**dhfr-1 (Putative dihydrofolate reductase) in Caenorhabditis elegans**

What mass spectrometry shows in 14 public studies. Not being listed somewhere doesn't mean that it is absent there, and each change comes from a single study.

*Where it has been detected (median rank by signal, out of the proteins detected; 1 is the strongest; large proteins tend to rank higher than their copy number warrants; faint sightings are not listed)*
embryo	no. 1100 of 1900 (1 study)
whole body	no. 2300 of 5200 (6 studies, 1000 to 3000)
dauer larva	no. 1800 of 3100 (1 study)
L4 larva	no. 2500 of 6000 (1 study)
whole animal	no. 2400 of 5000 (3 studies, 2200 to 2800)
young adult	no. 3000 of 5400 (1 study)

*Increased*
adult day 10 vs adult day 1 — single whole adult Caenorhabditis elegans worms — 1.9x (n=10)
adult day 5 vs adult day 1 — single whole adult Caenorhabditis elegans worms — 1.7x (n=11)
day 6 vs day 0, wild type — insoluble protein aggregates from Caenorhabditis elegans — 1.6x (n=3)
ufd-3 mutant vs wild type — whole Caenorhabditis elegans worms — 1.6x (n=3)
adult day 12 vs adult day 2, both control RNAi — whole adult Caenorhabditis elegans worms fed E. coli HT115 — 2.7x (n=5)
cisplatin (300 ug/ml, 6 h) vs untreated, in sek-1 mutants — 1-day-old adult Caenorhabditis elegans sek-1 mutant worms — 1.3x (n=4)

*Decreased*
L3 larvae (exiting dauer) vs dauer larvae — whole daf-2(e1370) mutant Caenorhabditis elegans larvae — 7x (n=3)
day 5 vs day 1 of adulthood, wild type — whole adult C. elegans worms — 2.7x (n=4)
day 15 vs day 1 of adulthood, wild type — whole adult C. elegans worms — 3.6x (n=4)